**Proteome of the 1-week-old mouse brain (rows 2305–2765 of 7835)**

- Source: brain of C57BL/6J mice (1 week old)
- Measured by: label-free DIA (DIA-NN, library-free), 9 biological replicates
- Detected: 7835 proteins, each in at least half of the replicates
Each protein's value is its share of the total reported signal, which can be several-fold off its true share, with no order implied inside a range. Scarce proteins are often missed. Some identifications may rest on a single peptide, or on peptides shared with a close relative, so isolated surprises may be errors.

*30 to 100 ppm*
- 2410002F23Rik (RIKEN cDNA 2410002F23 gene)
- Acads (Short-chain specific acyl-CoA dehydrogenase, mitochondrial)
- Acadvl (Very long-chain specific acyl-CoA dehydrogenase, mitochondrial)
- Acp2 (Lysosomal acid phosphatase)
- Acsl1 (Long-chain-fatty-acid--CoA ligase 1)
- Acsl3 (Fatty acid CoA ligase Acsl3)
- Acsl4 (Long-chain-fatty-acid--CoA ligase 4)
- Actl6a (Actin-like protein 6A)
- Actr1b (Beta-centractin)
- Adam22 (Disintegrin and metalloproteinase domain-containing protein 22)
- Adgrl3 (Adhesion G protein-coupled receptor L3)
- Ado (2-aminoethanethiol dioxygenase)
- Adprs (ADP-ribosylhydrolase ARH3)
- Agpat4 (1-acyl-sn-glycerol-3-phosphate acyltransferase delta)
- Agps (Alkyldihydroxyacetonephosphate synthase, peroxisomal)
- Agrn (Agrin)
- Ahcyl2 (Putative adenosylhomocysteinase 3)
- Aimp2 (Aminoacyl tRNA synthase complex-interacting multifunctional protein 2)
- Aip (AH receptor-interacting protein)
- Ak5 (Adenylate kinase isoenzyme 5)
- Akr1c6 (Estradiol 17 beta-dehydrogenase 5)
- Akt3 (RAC-gamma serine/threonine-protein kinase)
- Aldh1l2 (Mitochondrial 10-formyltetrahydrofolate dehydrogenase)
- Aldh3a2 (Aldehyde dehydrogenase family 3 member A2)
- Alox12 (Polyunsaturated fatty acid lipoxygenase ALOX12)
- Ank3 (Ankyrin-3)
- Ap3b1 (AP-3 complex subunit beta-1)
- Apeh (Acylamino-acid-releasing enzyme)
- Apip (Methylthioribulose-1-phosphate dehydratase)
- Apmap (Adipocyte plasma membrane-associated protein)
- Aqp1 (Aquaporin-1)
- Arfgap2 (ADP-ribosylation factor GTPase-activating protein 2)
- Arfgef1 (Brefeldin A-inhibited guanine nucleotide-exchange protein 1)
- Arglu1 (Arginine and glutamate-rich protein 1)
- Arhgap23 (Rho GTPase-activating protein 23)
- Arhgef26 (Rho guanine nucleotide exchange factor (GEF) 26)
- Arhgef28 (Rho guanine nucleotide exchange factor 28)
- Arid1a (AT-rich interactive domain-containing protein 1A)
- Arih1 (E3 ubiquitin-protein ligase ARIH1)
- Arl1 (ADP-ribosylation factor-like protein 1)
- Arl2 (ADP-ribosylation factor-like protein 2)
- Armc1 (Armadillo repeat-containing protein 1)
- Armc10 (Armadillo repeat-containing protein 10)
- Arpp21 (cAMP-regulated phosphoprotein 21)
- Asxl1 (Polycomb group protein ASXL1)
- Atl2 (Atlastin-2)
- Atl3 (Atlastin-3)
- Atrx (Transcriptional regulator ATRX)
- Atxn2 (Ataxin-2)
- Babam2 (BRISC and BRCA1-A complex member 2)
- Bag1 (BAG family molecular chaperone regulator 1)
- Bcas1 (Breast carcinoma-amplified sequence 1 homolog)
- Bcas2 (Pre-mRNA-splicing factor SPF27)
- Bcl2l13 (Bcl-2-like protein 13)
- Bcl7c (B-cell CLL/lymphoma 7 protein family member C)
- Blvra (Biliverdin reductase A)
- Bnip1 (Vesicle transport protein SEC20)
- Bphl (Serine hydrolase BPHL)
- Brsk1 (Serine/threonine-protein kinase BRSK1)
- Bsn (Protein bassoon)
- Camk1d (Calcium/calmodulin-dependent protein kinase type 1D)
- Camsap3 (Calmodulin-regulated spectrin-associated protein 3)
- Capn5 (Calpain-5)
- Capn8 (Calpain-8)
- Carm1 (Histone-arginine methyltransferase CARM1)
- Caskin1 (Caskin-1)
- Cbx1 (Chromobox protein homolog 1)
- Ccdc136 (Coiled-coil domain-containing protein 136)
- Ccdc25 (Coiled-coil domain-containing protein 25)
- Ccdc43 (Coiled-coil domain-containing protein 43)
- Ccdc47 (PAT complex subunit CCDC47)
- Cck (Cholecystokinin)
- Cdc23 (Cell division cycle protein 23 homolog)
- Cdh24 (Cadherin-24)
- Cdip1 (Cell death-inducing p53-target protein 1)
- Cep170b (Centrosomal protein of 170 kDa protein B)
- Cfdp1 (Craniofacial development protein 1)
- Cherp (Calcium homeostasis endoplasmic reticulum protein)
- Chga (Chromogranin-A)
- Chmp3 (Charged multivesicular body protein 3)
- Chmp6 (Charged multivesicular body protein 6)
- Chordc1 (Cysteine and histidine-rich domain-containing protein 1)
- Clic4 (Chloride intracellular channel protein 4)
- Clns1a (Methylosome subunit pICln)
- Cnot1 (CCR4-NOT transcription complex subunit 1)
- Cntn2 (Contactin-2)
- Cntn6 (Contactin-6)
- Coro2b (Coronin-2B)
- Coro7 (Coronin-7)
- Cpd (Carboxypeptidase D)
- Cplx1 (Complexin-1)
- Cpne2 (Copine-2)
- Cpne3 (Copine-3)
- Cpne4 (Copine-4)
- Creld1 (Protein disulfide isomerase Creld1)
- Cryz (Quinone oxidoreductase)
- Cryzl1 (Quinone oxidoreductase-like protein 1)
- Csnk2a2 (Casein kinase II subunit alpha')
- Csrp1 (Cysteine and glycine-rich protein 1)
- Cstf2 (Cleavage stimulation factor subunit 2)
- Ctnnbl1 (Beta-catenin-like protein 1)
- Ctsa (Lysosomal protective protein)
- Ctsz (Cathepsin Z)
- Cul4a (Cullin-4A)
- Cux1 (Homeobox protein cut-like 1)
- Dab2ip (Disabled homolog 2-interacting protein)
- Dbt (Lipoamide acyltransferase component of branched-chain alpha-keto acid dehydrogenase complex, mitochondrial)
- Ddx21 (Nucleolar RNA helicase 2)
- Ddx23 (RNA helicase)
- Ddx39a (ATP-dependent RNA helicase DDX39A)
- Ddx42 (ATP-dependent RNA helicase DDX42)
- Ddx46 (Probable ATP-dependent RNA helicase DDX46)
- Derl1 (Derlin-1)
- Dgke (Diacylglycerol kinase epsilon)
- Dhx30 (ATP-dependent RNA helicase DHX30)
- Dip2c (Disco-interacting protein 2 homolog C)
- Dis3l2 (DIS3-like exonuclease 2)
- Dkc1 (H/ACA ribonucleoprotein complex subunit DKC1)
- Dlg4 (Disks large homolog 4)
- Dnaja3 (DnaJ homolog subfamily A member 3, mitochondrial)
- Dnajb6 (DnaJ homolog subfamily B member 6)
- Dock7 (Dedicator of cytokinesis protein 7)
- Dpp10 (Inactive dipeptidyl peptidase 10)
- Dr1 (Protein Dr1)
- Ech1 (Delta(3,5)-Delta(2,4)-dienoyl-CoA isomerase, mitochondrial)
- Echdc1 (Ethylmalonyl-CoA decarboxylase)
- Eci1 (Enoyl-CoA delta isomerase 1, mitochondrial)
- Edf1 (Endothelial differentiation-related factor 1)
- Eef1e1 (Eukaryotic translation elongation factor 1 epsilon-1)
- Ehbp1l1 (EH domain-binding protein 1-like protein 1)
- Eif2b4 (Translation initiation factor eIF2B subunit delta)
- Eif2b5 (Translation initiation factor eIF2B subunit epsilon)
- Emc4 (ER membrane protein complex subunit 4)
- Emc7 (Endoplasmic reticulum membrane protein complex subunit 7)
- Eml2 (Echinoderm microtubule-associated protein-like 2)
- Epn2 (Epsin-2)
- Erbin (Erbin)
- Exoc1 (Exocyst complex component 1)
- Exoc3 (Exocyst complex component 3)
- Exoc4 (Exocyst complex component 4)
- Exoc5 (Exocyst complex component 5)
- Exog (Nuclease EXOG, mitochondrial)
- Fads1 (Acyl-CoA (8-3)-desaturase)
- Faf1 (FAS-associated factor 1)
- Faf2 (FAS-associated factor 2)
- Fam177a1 (Protein FAM177A1)
- Fam98a (Protein FAM98A)
- Fbxo22 (F-box only protein 22)
- Fdft1 (Squalene synthase)
- Fen1 (Flap endonuclease 1)
- Fkbp5 (Peptidyl-prolyl cis-trans isomerase FKBP5)
- Fmr1 (Fragile X messenger ribonucleoprotein 1)
- Fnta (Protein farnesyltransferase/geranylgeranyltransferase type-1 subunit alpha)
- Frk (Tyrosine-protein kinase FRK)
- Fxr2 (RNA-binding protein FXR2)
- Fyn (Tyrosine-protein kinase Fyn)
- Gabbr1 (Gamma-aminobutyric acid type B receptor subunit 1)
- Gabra3 (Gamma-aminobutyric acid receptor subunit alpha-3)
- Gak (Cyclin-G-associated kinase)
- Gamt (Guanidinoacetate N-methyltransferase)
- Gas7 (Growth arrest-specific protein 7)
- Gatm (Glycine amidinotransferase, mitochondrial)
- Gba1 (Lysosomal acid glucosylceramidase)
- Gcdh (Glutaryl-CoA dehydrogenase, mitochondrial)
- Gclm (Glutamate--cysteine ligase regulatory subunit)
- Get1 (Guided entry of tail-anchored proteins factor 1)
- Gfpt1 (Glutamine--fructose-6-phosphate aminotransferase [isomerizing] 1)
- Ggt5 (Glutathione hydrolase 5 proenzyme)
- Gipc1 (PDZ domain-containing protein GIPC1)
- Glyr1 (Cytokine-like nuclear factor N-PAC)
- Gmpr2 (GMP reductase 2)
- Gna14 (Guanine nucleotide-binding protein subunit alpha-14)
- Golga2 (Golgin subfamily A member 2)
- Gpx7 (Glutathione peroxidase 7)
- Grcc10 (Protein C10)
- Gria1 (Glutamate receptor 1)
- Gripap1 (GRIP1-associated protein 1)
- Grn (Progranulin)
- Gtse1 (G2 and S phase-expressed protein 1)
- Gvin1 (Interferon-induced very large GTPase 1)
- Gyg1 (Glycogenin-1)
- H1-3 (Histone H1.3)
- Hbs1l (HBS1-like protein)
- Hck (Tyrosine-protein kinase HCK)
- Hdgfl2 (Hepatoma-derived growth factor-related protein 2)
- Hectd4 (HECT domain E3 ubiquitin protein ligase 4)
- Hibadh (3-hydroxyisobutyrate dehydrogenase, mitochondrial)
- Hsd3b6 (3 beta-hydroxysteroid dehydrogenase/Delta 5-->4-isomerase type 6)
- Hsdl2 (Hydroxysteroid dehydrogenase-like protein 2)
- Hspa13 (Heat shock 70 kDa protein 13)
- Ier3ip1 (Immediate early response 3-interacting protein 1)
- Igbp1 (Immunoglobulin-binding protein 1)
- Igsf21 (Immunoglobulin superfamily member 21)
- Ik (Protein Red)
- Ipo9 (Importin-9)
- Isca2 (Iron-sulfur cluster assembly 2 homolog, mitochondrial)
- Islr2 (Immunoglobulin superfamily containing leucine-rich repeat protein 2)
- Itfg1 (T-cell immunomodulatory protein)
- Jpt2 (Jupiter microtubule associated homolog 2)
- Kbtbd11 (Kelch repeat and BTB domain-containing protein 11)
- Khdrbs2 (KH domain-containing, RNA-binding, signal transduction-associated protein 2)
- Kif21a (Kinesin-like protein KIF21A)
- Kifap3 (Kinesin-associated protein 3)
- Klc4 (Kinesin light chain 4)
- Krt5 (Keratin, type II cytoskeletal 5)
- Krt78 (Keratin 78)
- Lamp2 (Lysosome-associated membrane glycoprotein 2)
- Lamtor3 (Ragulator complex protein LAMTOR3)
- Lgmn (Legumain)
- Lmo7 (LIM domain only 7)
- Lmod3 (Leiomodin-3)
- Lpcat1 (Lysophosphatidylcholine acyltransferase 1)
- Lrba (Lipopolysaccharide-responsive and beige-like anchor protein)
- Lrrc40 (Leucine-rich repeat-containing protein 40)
- Lrrc57 (Leucine-rich repeat-containing protein 57)
- Lss (Lanosterol synthase)
- Map2k7 (Dual specificity mitogen-activated protein kinase kinase 7)
- Mapk8 (Mitogen-activated protein kinase 8)
- Mbd3 (Methyl-CpG-binding domain protein 3)
- Mblac2 (Acyl-coenzyme A thioesterase MBLAC2)
- Mboat7 (Membrane-bound acylglycerophosphatidylinositol O-acyltransferase MBOAT7)
- Me2 (NAD-dependent malic enzyme, mitochondrial)
- Mecr (Enoyl-[acyl-carrier-protein] reductase, mitochondrial)
- Mest (Mesoderm-specific transcript protein)
- Mff (Mitochondrial fission factor)
- Mgll (Monoglyceride lipase)
- Mia3 (Transport and Golgi organization protein 1 homolog)
- Mical3 ([F-actin]-monooxygenase MICAL3)
- Mink1 (Misshapen-like kinase 1)
- Mme (Neprilysin)
- Mogs (Mannosyl-oligosaccharide glucosidase)
- Mrpl58 (Large ribosomal subunit protein mL62)
- Mrpl9 (Large ribosomal subunit protein bL9m)
- Mrps34 (Small ribosomal subunit protein mS34)
- Mrps9 (Small ribosomal subunit protein uS9m)
- Mrrf (Ribosome-recycling factor, mitochondrial)
- Msi2 (RNA-binding protein Musashi homolog 2)
- Mta1 (Metastasis-associated protein MTA1)
- Mtatp8 (ATP synthase F(0) complex subunit 8)
- Mthfd1l (Monofunctional C1-tetrahydrofolate synthase, mitochondrial)
- Mtor (Serine/threonine-protein kinase mTOR)
- Mtx1 (Metaxin-1)
- Mtx2 (Metaxin-2)
- Muc2 (Mucin-2)
- Mvk (Mevalonate kinase)
- Mydgf (Myeloid-derived growth factor)
- Myo6 (Unconventional myosin-VI)
- Naa10 (N-alpha-acetyltransferase 10)
- Naa25 (N-alpha-acetyltransferase 25, NatB auxiliary subunit)
- Naa50 (N-alpha-acetyltransferase 50)
- Nav1 (Neuron navigator 1)
- Ncbp1 (Nuclear cap-binding protein subunit 1)
- Ncbp2 (Nuclear cap-binding protein subunit 2)
- Ndufaf2 (NADH dehydrogenase [ubiquinone] 1 alpha subcomplex assembly factor 2)
- Necab2 (N-terminal EF-hand calcium-binding protein 2)
- Nectin1 (Nectin-1)
- Nefh (Neurofilament heavy polypeptide)
- Nell2 (Protein kinase C-binding protein NELL2)
- Nes (Nestin)
- Nf1 (Neurofibromin)
- Nit1 (Deaminated glutathione amidase)
- Nlgn4l (Neuroligin 4-like)
- Nova1 (RNA-binding protein Nova-1)
- Nrp2 (Neuropilin-2)
- Nrxn3 (Neurexin-3)
- Nsun2 (RNA cytosine C(5)-methyltransferase NSUN2)
- Nt5c2 (Cytosolic purine 5'-nucleotidase)
- Nt5dc2 (5'-nucleotidase domain-containing 2)
- Ntmt1 (N-terminal Xaa-Pro-Lys N-methyltransferase 1)
- Nudcd3 (NudC domain-containing protein 3)
- Nudt16l1 (Tudor-interacting repair regulator protein)
- Numa1 (Nuclear mitotic apparatus protein 1)
- Numb (Protein numb homolog)
- Nup155 (Nuclear pore complex protein Nup155)
- Nup210 (Nuclear pore membrane glycoprotein 210)
- Nup93 (Nuclear pore complex protein Nup93)
- Omg (Oligodendrocyte-myelin glycoprotein)
- Or12e10 (Olfactory receptor)
- Osbp (Oxysterol-binding protein 1)
- Osbpl8 (Oxysterol-binding protein-related protein 8)
- Osbpl9 (Oxysterol-binding protein-related protein 9)
- Osgep (tRNA N6-adenosine threonylcarbamoyltransferase)
- Parp1 (Poly [ADP-ribose] polymerase 1)
- Pbdc1 (Protein PBDC1)
- Pbp2 (Phosphatidylethanolamine-binding protein 2)
- Pcbp3 (Poly(rC)-binding protein 3)
- Pccb (Propionyl-CoA carboxylase beta chain, mitochondrial)
- Pcdh7 (Protocadherin 7)
- Pclo (Protein piccolo)
- Pdxdc1 (Pyridoxal-dependent decarboxylase domain-containing protein 1)
- Pef1 (Peflin)
- Pfas (Phosphoribosylformylglycinamidine synthase)
- Pigk (GPI-anchor transamidase)
- Pigs (GPI-anchor transamidase component PIGS)
- Plbd2 (Putative phospholipase B-like 2)
- Plcxd3 (PI-PLC X domain-containing protein 3)
- Plppr4 (Phospholipid phosphatase-related protein type 4)
- Plxna2 (Plexin-A2)
- Plxna3 (Plexin-A3)
- Pmm1 (Phosphomannomutase 1)
- Pmm2 (Phosphomannomutase 2)
- Ppa2 (Inorganic pyrophosphatase 2, mitochondrial)
- Ppfia1 (Ppfia1 protein)
- Ppig (Peptidyl-prolyl cis-trans isomerase G)
- Ppp1r13b (Apoptosis-stimulating of p53 protein 1)
- Ppp1r21 (Protein phosphatase 1 regulatory subunit 21)
- Ppp2cb (Serine/threonine-protein phosphatase 2A catalytic subunit beta isoform)
- Ppp6r2 (Serine/threonine-protein phosphatase 6 regulatory subunit 2)
- Ppp6r3 (Serine/threonine-protein phosphatase 6 regulatory subunit 3)
- Prc1 (Protein regulator of cytokinesis 1)
- Prdm11 (PR domain-containing protein 11)
- Prkar1b (cAMP-dependent protein kinase type I-beta regulatory subunit)
- Prkca (Protein kinase C alpha type)
- Prkcd (Protein kinase C delta type)
- Prpf38a (Pre-mRNA-splicing factor 38A)
- Prpf40a (Pre-mRNA-processing factor 40 homolog A)
- Prpf6 (Pre-mRNA-processing factor 6)
- Prrc1 (Protein PRRC1)
- Psd (PH and SEC7 domain-containing protein 1)
- Psd3 (PH and SEC7 domain-containing protein 3)
- Psmg1 (Proteasome assembly chaperone 1)
- Ptdss1 (Phosphatidylserine synthase 1)
- Ptk2b (Protein-tyrosine kinase 2-beta)
- Pts (6-pyruvoyl tetrahydrobiopterin synthase)
- QNG1 (Queuosine 5'-phosphate N-glycosylase/hydrolase)
- Rab23 (Ras-related protein Rab-23)
- Rab33a (Ras-related protein Rab-33A)
- Rab33b (Ras-related protein Rab-33B)
- Rab9a (Ras-related protein Rab-9A)
- Rabep1 (Rab GTPase-binding effector protein 1)
- Rabgap1 (Rab GTPase-activating protein 1)
- Rap1a (Ras-related protein Rap-1A)
- Rbm17 (Splicing factor 45)
- Rbm4 (RNA-binding protein 4)
- Relch (RAB11-binding protein RELCH)
- Rem2 (GTP-binding protein REM 2)
- Ric8a (Chaperone Ric-8A)
- Rnf126 (E3 ubiquitin-protein ligase RNF126)
- Rnf43 (E3 ubiquitin-protein ligase RNF43)
- Rnf7 (RING-box protein 2)
- Rnft2 (RING finger and transmembrane domain-containing protein 2)
- RO60 (RNA-binding protein Ro60)
- Robo2 (Roundabout homolog 2)
- Rock2 (Rho-associated protein kinase 2)
- Romo1 (Reactive oxygen species modulator 1)
- Rps6ka5 (Ribosomal protein S6 kinase alpha-5)
- Rraga (Ras-related GTP-binding protein A)
- Rragc (Ras-related GTP-binding protein C)
- Rrm1 (Ribonucleoside-diphosphate reductase large subunit)
- RtcA (RNA 3'-terminal phosphate cyclase)
- S100a13 (Protein S100-A13)
- Sart3 (Spliceosome associated factor 3, U4/U6 recycling protein)
- Sbds (Ribosome maturation protein SBDS)
- Sbf1 (Myotubularin-related protein 5)
- Scaf8 (SR-related and CTD-associated factor 8)
- Scai (Protein SCAI)
- Scn3b (Sodium channel regulatory subunit beta-3)
- Sdc3 (Syndecan-3)
- Sec23ip (SEC23-interacting protein)
- Sec24b (Sec24-related gene family, member B (S. cerevisiae))
- Sec62 (Translocation protein SEC62)
- Selenot (Thioredoxin reductase-like selenoprotein T)
- Septin8 (Septin-8)
- Skic8 (Superkiller complex protein 8)
- Slc27a1 (Long-chain fatty acid transport protein 1)
- Slc2a1 (Solute carrier family 2, facilitated glucose transporter member 1)
- Slc36a4 (Neutral amino acid uniporter 4)
- Slc39a10 (Zinc transporter ZIP10)
- Slc44a3 (Choline transporter-like protein 3)
- Slc6a9 (Sodium- and chloride-dependent glycine transporter 1)
- Slc7a1 (High affinity cationic amino acid transporter 1)
- Slirp (SRA stem-loop-interacting RNA-binding protein, mitochondrial)
- Slk (STE20-like serine/threonine-protein kinase)
- Smad2 (Mothers against decapentaplegic homolog 2)
- Smarcb1 (SWI/SNF-related matrix-associated actin-dependent regulator of chromatin subfamily B member 1)
- Smc1a (Structural maintenance of chromosomes protein 1A)
- Smc3 (Structural maintenance of chromosomes protein 3)
- Smyd5 (Protein-lysine N-trimethyltransferase SMYD5)
- Sncg (Gamma-synuclein)
- Snw1 (SNW domain-containing protein 1)
- Sorbs1 (Sorbin and SH3 domain-containing protein 1)
- Sort1 (Sortilin)
- Sparc (SPARC)
- Spast (Spastin)
- Spcs1 (Signal peptidase complex subunit 1)
- Spire1 (Protein spire homolog 1)
- Spock2 (Testican-2)
- Spon1 (Spondin-1)
- Srgap3 (SLIT-ROBO Rho GTPase-activating protein 3)
- Srp68 (Signal recognition particle subunit SRP68)
- Srsf11 (Serine and arginine-rich-splicing factor 11)
- Srsf9 (Serine/arginine-rich splicing factor 9)
- Sst (Somatostatin)
- Stam (Signal transducing adapter molecule 1)
- Strip1 (Striatin-interacting protein 1)
- Stum (Protein stum homolog)
- Stxbp5 (Syntaxin-binding protein 5)
- Stxbp6 (Syntaxin-binding protein 6)
- Sugp2 (SURP and G-patch domain-containing protein 2)
- Supt5h (Transcription elongation factor SPT5)
- Syap1 (Synapse-associated protein 1)
- Syngap1 (Ras/Rap GTPase-activating protein SynGAP)
- Synpr (Synaptoporin)
- Tango2 (Transport and Golgi organization 2 homolog)
- Taok3 (Serine/threonine-protein kinase TAO3)
- Tbcd (Tubulin-specific chaperone D)
- Tfam (Transcription factor A, mitochondrial)
- Timeless (Protein timeless homolog)
- Timm44 (Mitochondrial import inner membrane translocase subunit TIM44)
- Tkfc (Triokinase/FMN cyclase)
- Tln1 (Talin-1)
- Tmco1 (Calcium load-activated calcium channel)
- Tmed4 (Transmembrane emp24 domain-containing protein 4)
- Tmem11 (Transmembrane protein 11, mitochondrial)
- Tmem14c (Transmembrane protein 14C)
- Tmem43 (Transmembrane protein 43)
- Tnik (Traf2 and NCK-interacting protein kinase)
- Tnpo3 (Transportin-3)
- Tom1 (Target of Myb1 membrane trafficking protein)
- Tomm34 (Mitochondrial import receptor subunit TOM34)
- Tomm6 (Mitochondrial import receptor subunit TOM6 homolog)
- Tpr (Nucleoprotein TPR)
- Trappc1 (Trafficking protein particle complex subunit 1)
- Trappc2 (Trafficking protein particle complex subunit 2)
- Trappc2l (Trafficking protein particle complex subunit 2-like protein)
- Trappc6b (Trafficking protein particle complex subunit 6B)
- Trim67 (Tripartite motif-containing protein 67)
- Trnt1 (CCA tRNA nucleotidyltransferase 1, mitochondrial)
- Trp53i11 (Tumor protein p53-inducible protein 11)
- Tsfm (Elongation factor Ts, mitochondrial)
- Tspan3 (Tetraspanin-3)
- Tspan7 (Tetraspanin-7)
- Txlna (Alpha-taxilin)
- Txndc9 (Thioredoxin domain-containing protein 9)
- Uba6 (Ubiquitin-like modifier-activating enzyme 6)
- Ube2r2 (Ubiquitin-conjugating enzyme E2 R2)
- Ube3c (Ubiquitin-protein ligase E3C)
- Ublcp1 (Ubiquitin-like domain-containing CTD phosphatase 1)
- Ubqln4 (Ubiquilin-4)
- Uckl1 (Uridine-cytidine kinase-like 1)
- Uqcr11 (Cytochrome b-c1 complex subunit 10)
- Usp4 (Ubiquitin carboxyl-terminal hydrolase 4)
- Usp46 (Ubiquitin carboxyl-terminal hydrolase 46)
- Usp47 (Ubiquitin carboxyl-terminal hydrolase 47)
- Vamp7 (Vesicle-associated membrane protein 7)
- Vcpip1 (Deubiquitinating protein VCPIP1)
- Vkorc1 (Vitamin K epoxide reductase complex subunit 1)
- Vkorc1l1 (Vitamin K epoxide reductase complex subunit 1-like protein 1)
- Vps18 (Vacuolar protein sorting-associated protein 18 homolog)
- Vps28 (Vacuolar protein sorting-associated protein 28 homolog)
- Vps36 (Vacuolar protein-sorting-associated protein 36)
- Vps51 (Vacuolar protein sorting-associated protein 51 homolog)
- Vps52 (Vacuolar protein sorting-associated protein 52 homolog)
- Wdr13 (WD repeat-containing protein 13)
- Xpo5 (Exportin-5)
- Yipf5 (Protein YIPF5)
- Zbtb18 (Zinc finger and BTB domain-containing protein 18)
- Zcchc8 (Zinc finger CCHC domain-containing protein 8)
- Zfr (Zinc finger RNA-binding protein)
- Zmpste24 (CAAX prenyl protease 1 homolog)
- Znrd2 (Protein ZNRD2)